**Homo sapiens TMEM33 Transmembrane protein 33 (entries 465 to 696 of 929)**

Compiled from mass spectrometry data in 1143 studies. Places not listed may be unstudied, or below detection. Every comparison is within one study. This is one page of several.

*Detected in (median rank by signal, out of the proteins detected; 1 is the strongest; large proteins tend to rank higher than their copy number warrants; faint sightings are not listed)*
• skeletal muscle; no. 1700 of 4400 (4 studies, 1400 to 2600)
• podocytes; no. 1400 of 2900 (1 study)
• colon cancer cells; no. 2000 of 6100 (1 study)
• HBEC3-KT cells; no. 1800 of 4600 (1 study)
• visceral adipose tissue; no. 1300 of 2500 (1 study)
• KG-1 cells; no. 2000 of 6000 (1 study)
• adipocytes; no. 1600 of 3700 (2 studies, 1500 to 1700)
• colorectal tumor; no. 1900 of 5100 (4 studies, 1300 to 2100)
• HUVEC-CS cells; no. 2000 of 5900 (1 study)
• peripheral blood mononuclear cells; no. 2100 of 6100 (4 studies, 940 to 3400)
• bronchial epithelial cells; no. 1800 of 4600 (2 studies, 1300 to 2300)
• 786-O cells; no. 1100 of 1900 (2 studies, 980 to 1300)
• HPAF-II cells; no. 1400 of 2700 (3 studies, 780 to 1400)
• KARPAS-45 cells; no. 1500 of 3400 (1 study)
• heart; no. 1700 of 4300 (2 studies, 1700 to 1800)
• adipose tissue mast cells; no. 1400 of 3000 (1 study)
• proximal tubular epithelial cells; no. 2100 of 6400 (1 study)
• hTERT RPE-1 cells; no. 2200 of 7100 (3 studies, 1100 to 2800)
• D283 Med cells; no. 2600 of 9600 (1 study)
• brain organoids (Homo sapiens with Oropouche virus); no. 1900 of 5200 (1 study)
• exocrine pancreas parenchyma; no. 2100 of 5900 (1 study)
• MOLT-4 cells; no. 2100 of 6100 (1 study)
• Panc-1 cells; no. 2300 of 7200 (4 studies, 700 to 4700)
• granulosa cells; no. 1600 of 3400 (3 studies, 450 to 2000)
• T cells; no. 1700 of 3900 (6 studies, 540 to 3000)
• 3D bone model; no. 1600 of 3300 (1 study)
• coronary artery endothelial cells; no. 1700 of 3900 (2 studies, 1500 to 1900)
• Expi293F cells; no. 1600 of 3400 (1 study)
• OECM-1 cells; no. 2200 of 6700 (1 study)
• high-grade glioma; no. 1600 of 3500 (2 studies, 1100 to 2100)
• CFPAC-1 cells; no. 1300 of 2300 (1 study)
• rectal cancer; no. 1700 of 4000 (1 study)
• pancreatic tumor epithelium; no. 1500 of 3200 (1 study)
• interventricular septum; no. 2000 of 5400 (1 study)
• mature monocyte-derived dendritic cells (Homo sapiens with human herpesvirus 1); no. 1700 of 3800 (1 study)
• dermis; no. 1400 of 2500 (2 studies, 860 to 1900)
• bronchial epithelial cells (Homo sapiens with Severe acute respiratory syndrome-related coronavirus); no. 2000 of 5400 (1 study)
• paraganglioma; no. 1600 of 3500 (1 study)
• SK-N-SH cells (Homo sapiens with Japanese encephalitis virus); no. 1600 of 3200 (1 study)
• peripheral blood leukocytes; no. 1800 of 4100 (1 study)
• bronchial epithelial cells (Homo sapiens with Severe acute respiratory syndrome coronavirus 2); no. 2000 of 5400 (1 study)
• occipital cortex; no. 1700 of 3800 (1 study)
• iPSC-derived neural cells; no. 2600 of 8300 (1 study)
• endothelial cells; no. 1800 of 4300 (1 study)
• air-liquid interface bronchial epithelial cultures (Homo sapiens with Rhinovirus C); no. 1200 of 1900 (1 study)
• Hs 578T cells; no. 2100 of 5800 (1 study)
• blood; no. 1600 of 3400 (1 study)
• cortical neurons; no. 1300 of 2200 (1 study)
• carotid atherosclerotic plaque; no. 1900 of 4400 (1 study)
• adipose-derived stem cells; no. 1600 of 3100 (1 study)
• blood platelets; no. 1200 of 1900 (3 studies, 1100 to 1900)
• GSC456 glioblastoma stem cells; no. 2400 of 7000 (1 study)
• NCI-H838 cells; no. 1600 of 3100 (1 study)
• urothelial tumor cells; no. 1700 of 3700 (1 study)
• platelets; no. 1700 of 3500 (5 studies, 1300 to 2400)
• myocardium; no. 2200 of 6000 (1 study)
• SK-N-SH cells; no. 1700 of 3300 (1 study)
• A-498 cells; no. 2100 of 5300 (2 studies, 1400 to 2800)
• mobilized peripheral blood CD34+ cells; no. 2600 of 8300 (1 study)
• SK-N-SH cells (Homo sapiens with West Nile virus); no. 1600 of 3200 (1 study)
• cerebellum; no. 1800 of 3700 (4 studies, 1300 to 2100)
• Hs 766T cells; no. 1500 of 2700 (1 study)
• embryoid bodies; no. 2000 of 4700 (1 study)
• Purkinje cells; no. 1700 of 3400 (1 study)
• Ewing sarcoma cells; no. 2500 of 7300 (1 study)
• neuroblastoma cells; no. 1500 of 2700 (2 studies, 490 to 2500)
• NCI-H1568 cells; no. 2400 of 7200 (1 study)
• BJ-5ta cells; no. 2300 of 6400 (1 study)
• cerebral organoids; no. 2300 of 6100 (6 studies, 840 to 3100)
• semen; no. 1200 of 1800 (1 study)
• left ventricle; no. 2300 of 6200 (3 studies, 1900 to 2600)
• bone marrow mesenchymal progenitor cells; no. 1700 of 3500 (1 study)
• meninges; no. 1400 of 2400 (1 study)
• cancer cell lines; no. 2400 of 6600 (1 study)
• lung tumor; no. 2000 of 4700 (5 studies, 1100 to 3500)
• LM3 cells; no. 2100 of 5300 (1 study)
• OPM-2 cells; no. 2600 of 8100 (1 study)
• CD34+ bone marrow cells; no. 1900 of 4100 (1 study)
• myoblasts (Homo sapiens with Zika virus); no. 1700 of 3300 (1 study)
• TT cells; no. 2700 of 8100 (1 study)
• low-density neutrophils; no. 1700 of 3200 (1 study)
• olfactory mucosa; no. 1700 of 3300 (1 study)
• meningioma; no. 1400 of 2100 (1 study)
• frontal lobe; no. 1600 of 3000 (1 study)
• 1321N1 cells; no. 3100 of 11000 (1 study)
• T47D cells; no. 2000 of 4700 (6 studies, 1200 to 2200)
• HMC3 cells; no. 2700 of 8100 (2 studies, 1500 to 3900)
• SIG-M5 cells; no. 2300 of 5800 (1 study)
• blastocyst; no. 2300 of 5800 (1 study)
• Caki-2 cells; no. 1700 of 3300 (1 study)
• pleura; no. 2300 of 5500 (1 study)
• iPSC-derived astrocytes (Homo sapiens with JC polyomavirus); no. 2700 of 7600 (1 study)
• CD4+CCR6+ T cells; no. 2200 of 5000 (1 study)
• chronic lymphocytic leukemia cells; no. 1900 of 3800 (3 studies, 930 to 2000)
• WI-38 cells; no. 1500 of 2500 (1 study)
• SeAx cells; no. 1800 of 3500 (1 study)
• induced regulatory T cells; no. 1800 of 3500 (1 study)
• olfactory bulb; no. 1800 of 3300 (1 study)
• cultured breast cell line; no. 2600 of 6900 (1 study)
• breast; no. 2500 of 6600 (2 studies, 2100 to 3000)
• WPMY-1 cells; no. 1700 of 3100 (1 study)
• A549 cells (Homo sapiens with Influenza A virus); no. 2600 of 7100 (4 studies, 1100 to 3200)
• CHLA-266 cells; no. 1600 of 2700 (1 study)
• KYSE-270 cells; no. 2900 of 8300 (1 study)
• colon; no. 2100 of 4400 (5 studies, 1000 to 2300)
• motor cortex; no. 1700 of 3000 (1 study)
• pericytes; no. 2500 of 6500 (1 study)
• myoblasts; no. 1800 of 3400 (1 study)
• dermal lymphatic endothelial cells; no. 2200 of 4600 (1 study)
• pancreatic tumor; no. 2800 of 7600 (3 studies, 1500 to 3300)
• cerebral cortex; no. 2200 of 4600 (4 studies, 1500 to 3000)
• internal thoracic artery endothelial cells; no. 1700 of 3000 (1 study)
• ALL-SIL cells; no. 1800 of 3300 (1 study)
• right ventricle myocardium; no. 1600 of 2600 (1 study)
• AsPC-1 cells; no. 2600 of 6700 (1 study)
• ACHN cells; no. 1900 of 3400 (1 study)
• intestinal epithelial cell monolayers; no. 2400 of 5500 (1 study)
• myospheres; no. 1600 of 2500 (1 study)
• A549 cells (Homo sapiens with Severe acute respiratory syndrome coronavirus 2); no. 1900 of 3600 (3 studies, 1200 to 3600)
• colorectal adenoma; no. 2300 of 5200 (2 studies, 1400 to 3300)
• OKF6/TERT1 cells; no. 2100 of 4100 (1 study)
• lentoid bodies; no. 3000 of 8700 (1 study)
• MEL202 R625G-DEG cells; no. 2900 of 7900 (1 study)
• RS4;11 cells; no. 2500 of 5800 (1 study)
• BT-549 cells; no. 2400 of 5200 (2 studies, 2100 to 2600)
• hematopoietic stem cells; no. 1900 of 3500 (1 study)
• osteoblasts; no. 2800 of 7100 (1 study)
• HPAC cells; no. 2200 of 4300 (2 studies, 1400 to 2900)
• left ventricle myocardium; no. 1700 of 2700 (1 study)
• circulating osteoprogenitor cells; no. 1800 of 2900 (1 study)
• craniopharyngioma; no. 2000 of 3600 (1 study)
• SUIT-2 cells; no. 1700 of 2500 (1 study)
• premotor cortex; no. 2100 of 3700 (1 study)
• NCH82 cells; no. 1700 of 2600 (1 study)
• hippocampus; no. 2400 of 4700 (2 studies, 2100 to 2600)
• RPE1 cells; no. 2100 of 3800 (4 studies, 920 to 2400)
• SiHa cells (Homo sapiens with Human papillomavirus type 16); no. 2200 of 3900 (1 study)
• cardiac fibroblasts; no. 2000 of 3200 (2 studies, 1500 to 2400)
• CA1 region of hippocampus; no. 2500 of 5300 (1 study)
• urinary bladder; no. 2300 of 4600 (1 study)
• Patu-T cells; no. 1800 of 2800 (1 study)
• colon mucosa; no. 2400 of 4600 (2 studies, 1700 to 3000)
• white matter; no. 2400 of 4700 (2 studies, 1700 to 3200)
• SK-MEL-239 cells; no. 2400 of 4700 (1 study)
• pluripotent stem cell-derived neurons; no. 2300 of 4100 (1 study)
• cortical organoids; no. 2500 of 4900 (4 studies, 1200 to 3800)
• BT40 cells; no. 2400 of 4600 (1 study)
• pancreatic stroma; no. 2600 of 5300 (1 study)
• MM.1S cells; no. 2700 of 5900 (5 studies, 900 to 4600)
• SNU-423 cells; no. 2900 of 6600 (1 study)
• A549 cells (Homo sapiens with Simian adenovirus Y25 with Severe acute respiratory syndrome coronavirus 2); no. 2900 of 6400 (1 study)
• brainstem organoids; no. 2000 of 3000 (1 study)
• frontal cortex; no. 2700 of 5500 (2 studies, 2500 to 2900)
• mesenchymal stem cells; no. 2600 of 5100 (4 studies, 400 to 4900)
• SW48 cells; no. 2100 of 3400 (1 study)
• CD8+ T cell clones; no. 1900 of 2800 (1 study)
• pancreatic cancer cell lines; no. 2200 of 3500 (1 study)
• ABC-1 cells; no. 2100 of 3300 (1 study)
• SK-BR-3 cells; no. 2800 of 5600 (1 study)
• nasal epithelium ALI culture (Homo sapiens with Severe acute respiratory syndrome coronavirus 2); no. 2400 of 4300 (1 study)
• honeycomb cyst airway; no. 2200 of 3500 (1 study)
• 2-cell embryo; no. 2900 of 6100 (1 study)
• nasal epithelium ALI culture; no. 2400 of 4300 (1 study)
• SW480 and SW620 cells; no. 2300 of 3700 (1 study)
• Tig120 fibroblasts; no. 2200 of 3500 (1 study)
• lung microvascular endothelial cells; no. 2500 of 4600 (1 study)
• iPSC-derived myoblasts; no. 2800 of 5700 (1 study)
• iPSC-derived cardioids; no. 2500 of 4600 (1 study)
• KGN cells; no. 2300 of 3800 (2 studies, 2000 to 2700)
• OCI-Ly1 cells; no. 3400 of 7900 (1 study)
• pericytes (Homo sapiens with Human immunodeficiency virus 1 with Severe acute respiratory syndrome coronavirus 2); no. 3100 of 6500 (1 study)
• ARPE-19 cells; no. 3100 of 6600 (2 studies, 1400 to 4800)
• Ishikawa cells; no. 2800 of 5400 (2 studies, 850 to 4700)
• heart left ventricle; no. 3100 of 6800 (2 studies, 1800 to 4400)
• pericytes (Homo sapiens with Severe acute respiratory syndrome coronavirus 2); no. 3100 of 6500 (1 study)
• vertebra bone marrow; no. 2900 of 5400 (1 study)
• regulatory T cells; no. 2200 of 3100 (1 study)
• LNCaP AI cells; no. 3200 of 6700 (1 study)
• acute myeloid leukemia cells; no. 2600 of 4300 (1 study)
• mesangial cells; no. 3300 of 6800 (1 study)
• colorectal cancer organoids; no. 3200 of 6300 (2 studies, 2400 to 3900)
• SW1990 cells; no. 3300 of 7000 (1 study)
• OVCAR-8 cells; no. 3200 of 6300 (2 studies, 3100 to 3300)
• Flp-In T-REx 293 cells; no. 3700 of 8300 (1 study)
• NALM-6 cells; no. 3600 of 8100 (1 study)
• A549-hACE2 cells; no. 3300 of 6700 (1 study)
• right atrial appendage; no. 2500 of 3900 (1 study)
• A549-hACE2 cells (Homo sapiens with Severe acute respiratory syndrome coronavirus 2); no. 3300 of 6700 (1 study)
• 1BR3-hTERT cells; no. 3500 of 7400 (1 study)
• naive T cells; no. 3100 of 5400 (1 study)
• endometrium; no. 2600 of 4000 (1 study)
• cardiac organoids; no. 3000 of 5200 (2 studies, 2200 to 3900)
• midbrain organoids; no. 3300 of 6300 (1 study)
• SCaBER cells; no. 3100 of 5400 (1 study)
• dental pulp stem cells; no. 2800 of 4400 (1 study)
• pelvis bone marrow; no. 3200 of 5500 (1 study)
• kidney tubules; no. 3100 of 5000 (1 study)
• LP-1 cells; no. 3900 of 8100 (1 study)
• memory T cells; no. 3300 of 5500 (1 study)
• stem cell-derived cerebral organoids; no. 3300 of 5600 (1 study)
• choroid plexus organoids; no. 3600 of 6300 (1 study)
• MRC-5 cells (Homo sapiens with Simian adenovirus Y25 with Severe acute respiratory syndrome coronavirus 2); no. 3500 of 5900 (1 study)
• pelvis; no. 3300 of 5400 (1 study)
• MRC-5 cells; no. 3500 of 5900 (1 study)
• vertebra; no. 3500 of 5700 (1 study)
• skull; no. 3300 of 5100 (1 study)
• ovarian clear cell carcinoma cells; no. 3700 of 6100 (1 study)
• COR-L24 cells; no. 4400 of 8500 (1 study)
• bone marrow plasma cells; no. 3700 of 5900 (1 study)
• iPSC-derived neuronal cells; no. 4300 of 7600 (1 study)
• TEX cells; no. 4100 of 6800 (1 study)
• NCI-H929 cells; no. 4600 of 8500 (1 study)
• testis; no. 3800 of 5700 (1 study)
• CD34+ hematopoietic stem/progenitor cells; no. 4200 of 7000 (1 study)
• kidney tubular epithelial cells; no. 4800 of 9200 (1 study)
• kidney tubulointerstitium; no. 4200 of 6800 (1 study)
• germinal vesicle oocytes; no. 4000 of 6000 (1 study)
• K029A cells; no. 4200 of 6600 (1 study)
• Flp-In 293 cells; no. 4500 of 7700 (1 study)
• iPSC-derived retinal pigment epithelium; no. 4500 of 7600 (1 study)
• prefrontal cortex; no. 4900 of 8500 (1 study)
• metastatic pancreatic ductal adenocarcinoma tumor; no. 4500 of 7000 (1 study)
• mammary xenograft tumor (Homo sapiens with Mus musculus); no. 4900 of 8100 (1 study)
• synovial membrane; no. 4600 of 7000 (1 study)
• JJN-3 cells; no. 5200 of 8400 (1 study)
• MCF7 and T47D cells; no. 5000 of 7400 (1 study)

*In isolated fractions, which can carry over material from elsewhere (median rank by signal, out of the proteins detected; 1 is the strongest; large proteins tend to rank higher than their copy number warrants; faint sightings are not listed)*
• lung adenocarcinoma cell lines, membranes; no. 68 of 2200 (1 study)
• HT-1197 cells, amyloid fraction; no. 57 of 1500 (1 study)
• SHEP21N cells, membranes; no. 110 of 3200 (1 study)
• SK-N-BE(2)-C cells, plasma membrane; no. 140 of 4900 (1 study)
• IMR-90 cells, insoluble fraction; no. 170 of 7300 (1 study)
• Kelly cells, plasma membrane; no. 120 of 3400 (1 study)